PSMB2 (Proteasome subunit beta) in Macaca fascicularis

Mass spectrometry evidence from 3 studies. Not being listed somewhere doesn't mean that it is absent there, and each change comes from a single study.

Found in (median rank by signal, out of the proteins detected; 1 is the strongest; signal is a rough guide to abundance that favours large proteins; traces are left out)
spinal cord  no. 1600 of 5200 (1 study)
sperm  no. 1000 of 1500 (1 study)
cerebral cortex  no. 2100 of 5300 (1 study)

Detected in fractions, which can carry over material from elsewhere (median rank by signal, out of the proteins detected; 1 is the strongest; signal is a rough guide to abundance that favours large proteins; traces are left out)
cerebral cortex, synaptosomes  no. 1300 of 7900 (1 study)